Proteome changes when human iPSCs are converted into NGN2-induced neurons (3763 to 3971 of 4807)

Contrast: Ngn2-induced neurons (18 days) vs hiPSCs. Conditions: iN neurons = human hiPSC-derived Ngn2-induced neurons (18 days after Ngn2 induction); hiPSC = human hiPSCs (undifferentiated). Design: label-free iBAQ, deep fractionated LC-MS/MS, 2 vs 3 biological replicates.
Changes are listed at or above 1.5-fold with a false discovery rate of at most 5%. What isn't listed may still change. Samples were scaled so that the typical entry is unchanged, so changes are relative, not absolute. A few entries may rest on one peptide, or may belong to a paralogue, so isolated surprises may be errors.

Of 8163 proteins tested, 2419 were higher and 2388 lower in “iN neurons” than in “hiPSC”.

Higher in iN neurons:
Propionyl-CoA carboxylase alpha chain, mitochondrial (PCCA): 2.6-fold, 2/2 agree; Lipid droplet assembly factor 1 (LDAF1): 2.6-fold, 2/2 agree; Thrombospondin type-1 domain-containing protein 7B (THSD7B): 2.6-fold, 2/2 agree; TSC22 domain family protein 4 (TSC22D4): 2.6-fold, 2/2 agree; Tetratricopeptide repeat protein 39B (TTC39B): 2.6-fold, 2/2 agree; Forkhead box protein K1 (FOXK1): 2.6-fold, 2/2 agree; Protein O-GlcNAcase (OGA): 2.6-fold, 2/2 agree; Trafficking protein particle complex subunit 6B (TRAPPC6B): 2.6-fold, 2/2 agree; Cytoplasmic dynein 2 heavy chain 1 (DYNC2H1): 2.6-fold, 2/2 agree; Genetic suppressor element 1 (GSE1): 2.6-fold, 2/2 agree; Peroxiredoxin-like 2A (PRXL2A): 2.6-fold, 2/2 agree; U4/U6.U5 small nuclear ribonucleoprotein 27 kDa protein (SNRNP27): 2.6-fold, 2/2 agree; ADP/ATP translocase 1 (SLC25A4): 2.6-fold, 2/2 agree; Telomeric repeat-binding factor 2-interacting protein 1 (TERF2IP): 2.6-fold, 2/2 agree; Myocardin-related transcription factor B (MRTFB): 2.6-fold, 2/2 agree; Protein LRATD2 (LRATD2): 2.6-fold, 2/2 agree; Transmembrane protein 201 (TMEM201): 2.6-fold, 2/2 agree; Intersectin-1 (ITSN1): 2.6-fold, 2/2 agree; Guanine nucleotide exchange factor subunit RIC1 (RIC1): 2.6-fold, 2/2 agree; Transforming acidic coiled-coil-containing protein 2 (TACC2): 2.6-fold, 2/2 agree; DIS3-like exonuclease 2 (DIS3L2): 2.6-fold, 2/2 agree; VPS35 endosomal protein-sorting factor-like (VPS35L): 2.6-fold, 2/2 agree; Ras-related protein Rab-32 (RAB32): 2.6-fold, 2/2 agree; Dynamin-like GTPase OPA1, mitochondrial (OPA1): 2.6-fold, 2/2 agree; KH domain-containing, RNA-binding, signal transduction-associated protein 3 (KHDRBS3): 2.6-fold, 2/2 agree; 2',3'-cyclic-nucleotide 3'-phosphodiesterase (CNP): 2.5-fold, 2/2 agree.
TIP41-like protein (TIPRL): 2.5-fold, 2/2 agree; Histone H3-7 (H3-7): 2.5-fold, 2/2 agree; YEATS domain-containing protein 2 (YEATS2): 2.5-fold, 2/2 agree; FUN14 domain-containing protein 2 (FUNDC2): 2.5-fold, 2/2 agree; Guanidinoacetate N-methyltransferase (GAMT): 2.5-fold, 2/2 agree; ATPase WRNIP1 (WRNIP1): 2.5-fold, 2/2 agree; Transmembrane protein 131 (TMEM131): 2.5-fold, 2/2 agree; Methylmalonate-semialdehyde/malonate-semialdehyde dehydrogenase [acylating], mitochondrial (ALDH6A1): 2.5-fold, 2/2 agree; Serine protease 23 (PRSS23): 2.5-fold, 2/2 agree; tRNA (adenine(58)-N(1))-methyltransferase, mitochondrial (TRMT61B): 2.5-fold, 2/2 agree; CD63 antigen (CD63): 2.5-fold, 2/2 agree; Solute carrier family 25 member 32 (SLC25A32): 2.5-fold, 2/2 agree; STE20-like serine/threonine-protein kinase (SLK): 2.5-fold, 2/2 agree; Ubiquitin carboxyl-terminal hydrolase BAP1 (BAP1): 2.5-fold, 2/2 agree; Dihydrolipoyllysine-residue succinyltransferase component of 2-oxoglutarate dehydrogenase complex, mitochondrial (DLST): 2.5-fold, 2/2 agree; Galectin-8 (LGALS8): 2.5-fold, 2/2 agree; Protein FAM241B (FAM241B): 2.5-fold, 2/2 agree; TSC22 domain family protein 1 (TSC22D1): 2.5-fold, 2/2 agree; NADH dehydrogenase [ubiquinone] iron-sulfur protein 8, mitochondrial (NDUFS8): 2.5-fold, 2/2 agree; Golgin subfamily A member 3 (GOLGA3): 2.5-fold, 2/2 agree; Zinc finger protein 22 (ZNF22): 2.5-fold, 2/2 agree; Serine/threonine-protein phosphatase 4 regulatory subunit 1 (PPP4R1): 2.5-fold, 2/2 agree; Lysosome-associated membrane glycoprotein 2 (LAMP2): 2.5-fold, 2/2 agree; Glycerophosphocholine phosphodiesterase GPCPD1 (GPCPD1): 2.5-fold, 2/2 agree; Vesicle-associated membrane protein-associated protein A (VAPA): 2.5-fold, 2/2 agree; Solute carrier family 12 member 4 (SLC12A4): 2.5-fold, 2/2 agree.
AH receptor-interacting protein (AIP): 2.5-fold, 2/2 agree; Methylenetetrahydrofolate reductase (NADPH) (MTHFR): 2.5-fold, 2/2 agree; Peptidyl-prolyl cis-trans isomerase G (PPIG): 2.5-fold, 2/2 agree; Islet cell autoantigen 1 (ICA1): 2.5-fold, 2/2 agree; Transcriptional regulator ATRX (ATRX): 2.5-fold, 2/2 agree; Dual specificity mitogen-activated protein kinase kinase 4 (MAP2K4): 2.5-fold, 2/2 agree; Ribosomal protein S6 kinase alpha-3 (RPS6KA3): 2.5-fold, 2/2 agree; C-Maf-inducing protein (CMIP): 2.5-fold, 2/2 agree; Charged multivesicular body protein 6 (CHMP6): 2.5-fold, 2/2 agree; Solute carrier family 12 member 9 (SLC12A9): 2.5-fold, 2/2 agree; N-acylneuraminate cytidylyltransferase (CMAS): 2.5-fold, 2/2 agree; Ribosome quality control complex subunit TCF25 (TCF25): 2.5-fold, 2/2 agree; GDP-fucose protein O-fucosyltransferase 2 (POFUT2): 2.4-fold, 2/2 agree; Nurim (NRM): 2.4-fold, 2/2 agree; 3'-5' exoribonuclease HELZ2 (HELZ2): 2.4-fold, 2/2 agree; Argininosuccinate lyase (ASL): 2.4-fold, 2/2 agree; Glia-derived nexin (SERPINE2): 2.4-fold, 2/2 agree; Protein ELFN1 (ELFN1): 2.4-fold, 2/2 agree; Kelch repeat and BTB domain-containing protein 6 (KBTBD6): 2.4-fold, 2/2 agree; Armadillo repeat-containing X-linked protein 3 (ARMCX3): 2.4-fold, 2/2 agree; Transmembrane protein 70, mitochondrial (TMEM70): 2.4-fold, 2/2 agree; Kelch repeat and BTB domain-containing protein 2 (KBTBD2): 2.4-fold, 2/2 agree; Serine/threonine-protein kinase TAO1 (TAOK1): 2.4-fold, 2/2 agree; ELMO domain-containing protein 2 (ELMOD2): 2.4-fold, 2/2 agree; Coxsackievirus and adenovirus receptor (CXADR): 2.4-fold, 2/2 agree; Rap1 GTPase-activating protein 2 (RAP1GAP2): 2.4-fold, 2/2 agree.
Apoptosis-stimulating of p53 protein 1 (PPP1R13B): 2.4-fold, 2/2 agree; Histone-lysine N-methyltransferase SETMAR (SETMAR): 2.4-fold, 2/2 agree; Misshapen-like kinase 1 (MINK1): 2.4-fold, 2/2 agree; Zinc finger protein 629 (ZNF629): 2.4-fold, 2/2 agree; Prenylcysteine oxidase 1 (PCYOX1): 2.4-fold, 2/2 agree; Vacuolar protein sorting-associated protein 33A (VPS33A): 2.4-fold, 2/2 agree; FHF complex subunit HOOK interacting protein 2A (FHIP2A): 2.4-fold, 2/2 agree; Gamma-aminobutyric acid receptor-associated protein-like 1 (GABARAPL1): 2.4-fold, 2/2 agree; E3 ubiquitin-protein ligase ZFP91 (ZFP91): 2.4-fold, 2/2 agree; Integrin beta-8 (ITGB8): 2.4-fold, 2/2 agree; Armadillo-like helical domain-containing protein 3 (ARMH3): 2.4-fold, 2/2 agree; Importin subunit alpha-5 (KPNA1): 2.4-fold, 2/2 agree; Protein jagunal homolog 1 (JAGN1): 2.4-fold, 2/2 agree; Ras-related protein Rab-7a (RAB7A): 2.4-fold, 2/2 agree; MAM domain-containing glycosylphosphatidylinositol anchor protein 1 (MDGA1): 2.4-fold, 2/2 agree; Nesprin-2 (SYNE2): 2.4-fold, 2/2 agree; Sodium/potassium-transporting ATPase subunit alpha-2 (ATP1A2): 2.4-fold, 2/2 agree; Type 2 phosphatidylinositol 4,5-bisphosphate 4-phosphatase (PIP4P2): 2.4-fold, 2/2 agree; Citrate synthase, mitochondrial (CS): 2.4-fold, 2/2 agree; Protein tyrosine phosphatase type IVA 1 (PTP4A1): 2.4-fold, 2/2 agree; Outer mitochondrial transmembrane helix translocase (ATAD1): 2.4-fold, 2/2 agree; mRNA-decapping enzyme 1A (DCP1A): 2.4-fold, 2/2 agree; Small glutamine-rich tetratricopeptide repeat-containing protein beta (SGTB): 2.4-fold, 2/2 agree; NELL2-interacting cell ontogeny regulator 1 (NICOL1): 2.4-fold, 2/2 agree; Methylcrotonoyl-CoA carboxylase subunit alpha, mitochondrial (MCCC1): 2.4-fold, 2/2 agree; RNA-binding protein MEX3D (MEX3D): 2.4-fold, 2/2 agree.
Hexokinase-1 (HK1): 2.4-fold, 2/2 agree.

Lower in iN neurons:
Sal-like protein 3 (SALL3): 2.2-fold, 2/2 agree; Glycerol-3-phosphate phosphatase (PGP): 2.2-fold, 2/2 agree; Negative elongation factor A (NELFA): 2.2-fold, 2/2 agree; E3 ubiquitin-protein ligase DZIP3 (DZIP3): 2.2-fold, 2/2 agree; Protein arginine N-methyltransferase 5 (PRMT5): 2.2-fold, 2/2 agree; Transcription initiation factor TFIID subunit 4 (TAF4): 2.2-fold, 2/2 agree; CCHC-type zinc finger nucleic acid binding protein (CNBP): 2.2-fold, 2/2 agree; Signal recognition particle 14 kDa protein (SRP14): 2.2-fold, 2/2 agree; Nuclear pore complex protein Nup160 (NUP160): 2.2-fold, 2/2 agree; REST corepressor 2 (RCOR2): 2.2-fold, 2/2 agree; Autophagy-related protein 101 (ATG101): 2.2-fold, 2/2 agree; Eukaryotic translation initiation factor 3 subunit A (EIF3A): 2.2-fold, 2/2 agree; Nuclear pore complex protein Nup93 (NUP93): 2.1-fold, 2/2 agree; 6-phosphofructo-2-kinase/fructose-2,6-bisphosphatase 2 (PFKFB2): 2.1-fold, 2/2 agree; Ribosome-binding protein 1 (RRBP1): 2.1-fold, 2/2 agree; Eukaryotic peptide chain release factor subunit 1 (ETF1): 2.1-fold, 2/2 agree; Mitotic-spindle organizing protein 2A (MZT2A): 2.1-fold, 2/2 agree; Laminin subunit beta-1 (LAMB1): 2.1-fold, 2/2 agree; Transcriptional repressor protein YY1 (YY1): 2.1-fold, 2/2 agree; Microfibrillar-associated protein 2 (MFAP2): 2.1-fold, 2/2 agree.
LIM and cysteine-rich domains protein 1 (LMCD1): 2.1-fold, 2/2 agree; GRB10-interacting GYF protein 2 (GIGYF2): 2.1-fold, 2/2 agree; Dual specificity protein phosphatase 23 (DUSP23): 2.1-fold, 2/2 agree; Integrin beta-5 (ITGB5): 2.1-fold, 2/2 agree; Transcription initiation factor TFIID subunit 6 (TAF6): 2.1-fold, 2/2 agree; Sodium-dependent phosphate transporter 2 (SLC20A2): 2.1-fold, 2/2 agree; Uridine-cytidine kinase 1 (UCK1): 2.1-fold, 2/2 agree; PDZ domain-containing protein 11 (PDZD11): 2.1-fold, 2/2 agree; Tripeptidyl-peptidase 2 (TPP2): 2.1-fold, 2/2 agree; Exportin-2 (CSE1L): 2.1-fold, 2/2 agree; Splicing factor 3B subunit 3 (SF3B3): 2.1-fold, 2/2 agree; U4/U6 small nuclear ribonucleoprotein Prp3 (PRPF3): 2.1-fold, 2/2 agree; B-cell lymphoma/leukemia 10 (BCL10): 2.1-fold, 2/2 agree; Translation machinery-associated protein 7 (TMA7): 2.1-fold, 2/2 agree; Endoplasmic reticulum chaperone BiP (HSPA5): 2.1-fold, 2/2 agree; Protein disulfide-isomerase (P4HB): 2.1-fold, 2/2 agree; Amino acid transporter heavy chain SLC3A2 (SLC3A2): 2.1-fold, 2/2 agree; Protein diaphanous homolog 3 (DIAPH3): 2.1-fold, 2/2 agree; A-kinase anchor protein 13 (AKAP13): 2.1-fold, 2/2 agree; Negative elongation factor C/D (NELFCD): 2.1-fold, 2/2 agree.
28S rRNA (cytosine(4447)-C(5))-methyltransferase (NOP2): 2.1-fold, 2/2 agree; Tubulin gamma-1 chain (TUBG1): 2.1-fold, 2/2 agree; Inosine triphosphate pyrophosphatase (ITPA): 2.1-fold, 2/2 agree; N-alpha-acetyltransferase 10 (NAA10): 2.1-fold, 2/2 agree; Bifunctional 3'-phosphoadenosine 5'-phosphosulfate synthase 1 (PAPSS1): 2.1-fold, 2/2 agree; Transcription elongation factor SPT5 (SUPT5H): 2.1-fold, 2/2 agree; Lathosterol oxidase (SC5D): 2.1-fold, 2/2 agree; Large ribosomal subunit protein eL8 (RPL7A): 2.1-fold, 2/2 agree; Nuclear nucleic acid-binding protein C1D (C1D): 2.1-fold, 2/2 agree; IQ calmodulin-binding motif-containing protein 1 (IQCB1): 2.1-fold, 2/2 agree; WD repeat-containing protein 70 (WDR70): 2.1-fold, 2/2 agree; Replication factor C subunit 4 (RFC4): 2.1-fold, 2/2 agree; Transketolase (TKT): 2.1-fold, 2/2 agree; DNL-type zinc finger protein (DNLZ): 2.1-fold, 2/2 agree; Thimet oligopeptidase (THOP1): 2.1-fold, 2/2 agree; Rab11 family-interacting protein 1 (RAB11FIP1): 2.1-fold, 2/2 agree; Stress-70 protein, mitochondrial (HSPA9): 2.1-fold, 2/2 agree; Thioredoxin-like protein 4A (TXNL4A): 2.1-fold, 2/2 agree; Telomere length regulation protein TEL2 homolog (TELO2): 2.1-fold, 2/2 agree; GRB10-interacting GYF protein 1 (GIGYF1): 2.1-fold, 2/2 agree.
General vesicular transport factor p115 (USO1): 2.1-fold, 2/2 agree; 17S U2 SnRNP complex component HTATSF1 (HTATSF1): 2.1-fold, 2/2 agree; Nucleoporin SEH1 (SEH1L): 2.1-fold, 2/2 agree; Heterogeneous nuclear ribonucleoprotein M (HNRNPM): 2.1-fold, 2/2 agree; RNA-binding protein 34 (RBM34): 2.1-fold, 2/2 agree; Bifunctional polynucleotide phosphatase/kinase (PNKP): 2.1-fold, 2/2 agree; RNA-binding protein FUS (FUS): 2.1-fold, 2/2 agree; Tyrosine--tRNA ligase, cytoplasmic (YARS1): 2.1-fold, 2/2 agree; GATOR2 complex protein WDR59 (WDR59): 2.1-fold, 2/2 agree; Cholinephosphotransferase 1 (CHPT1): 2.1-fold, 2/2 agree; Large ribosomal subunit protein eL24 (RPL24): 2.1-fold, 2/2 agree; Nucleosome assembly protein 1-like 4 (NAP1L4): 2.1-fold, 2/2 agree; Mitochondrial Rho GTPase 2 (RHOT2): 2.1-fold, 2/2 agree; Probable E3 ubiquitin-protein ligase IRF2BPL (IRF2BPL): 2.1-fold, 2/2 agree; Serine/arginine-rich splicing factor 2 (SRSF2): 2.1-fold, 2/2 agree; Poly(ADP-ribose) glycohydrolase (PARG): 2.1-fold, 2/2 agree; Translin-associated protein X (TSNAX): 2.1-fold, 2/2 agree; RNA guanine-N7 methyltransferase activating subunit (RAMAC): 2.1-fold, 2/2 agree; Pre-mRNA-splicing factor ISY1 homolog (ISY1): 2.1-fold, 2/2 agree; Nuclear pore complex protein Nup107 (NUP107): 2.1-fold, 2/2 agree.
Eukaryotic translation initiation factor 2 subunit 2 (EIF2S2): 2.1-fold, 2/2 agree; Histone acetyltransferase KAT7 (KAT7): 2.1-fold, 2/2 agree; F-box only protein 22 (FBXO22): 2.1-fold, 2/2 agree; Histone H2B type 1-K (H2BC12): 2.1-fold, 2/2 agree; Poly(A) polymerase alpha (PAPOLA): 2.1-fold, 2/2 agree; Cytokine receptor-like factor 3 (CRLF3): 2.1-fold, 2/2 agree; Arsenite methyltransferase (AS3MT): 2.1-fold, 2/2 agree; 3-hydroxy-3-methylglutaryl-coenzyme A reductase (HMGCR): 2.1-fold, 2/2 agree; SWI/SNF-related matrix-associated actin-dependent regulator of chromatin subfamily E member 1 (SMARCE1): 2-fold, 2/2 agree; Serine/threonine-protein phosphatase 4 catalytic subunit (PPP4C): 2-fold, 2/2 agree; Ankyrin repeat and KH domain-containing protein 1 (ANKHD1): 2-fold, 2/2 agree; Fructose-bisphosphate aldolase A (ALDOA): 2-fold, 2/2 agree; Calmodulin-lysine N-methyltransferase (CAMKMT): 2-fold, 2/2 agree; RING-type E3 ubiquitin-protein ligase PPIL2 (PPIL2): 2-fold, 2/2 agree; Elongator complex protein 5 (ELP5): 2-fold, 2/2 agree; Cell death regulator Aven (AVEN): 2-fold, 2/2 agree; Alanine--tRNA ligase, cytoplasmic (AARS1): 2-fold, 2/2 agree; RNA transcription, translation and transport factor protein (RTRAF): 2-fold, 2/2 agree; Voltage-gated monoatomic cation channel TMEM109 (TMEM109): 2-fold, 2/2 agree; Diphosphomevalonate decarboxylase (MVD): 2-fold, 2/2 agree.
N-alpha-acetyltransferase 25, NatB auxiliary subunit (NAA25): 2-fold, 2/2 agree; Eukaryotic translation initiation factor 2A (EIF2A): 2-fold, 2/2 agree; High affinity cationic amino acid transporter 1 (SLC7A1): 2-fold, 2/2 agree; Histone H1.1 (H1-1): 2-fold, 2/2 agree.